Title: Splicing factor 3a subunit 2 (SF3A2), Chlorocebus sabaeus

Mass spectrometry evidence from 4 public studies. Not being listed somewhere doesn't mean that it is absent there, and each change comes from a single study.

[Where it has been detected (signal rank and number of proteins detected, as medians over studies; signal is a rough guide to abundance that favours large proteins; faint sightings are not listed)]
- Vero E6 cells (Chlorocebus sabaeus with Severe acute respiratory syndrome coronavirus 2) | #1000 of 4400 (3 studies, 950 to 1500)
- Vero E6 cells | #1600 of 6100 (1 study)
- COS-7 cells | #2300 of 7900 (1 study)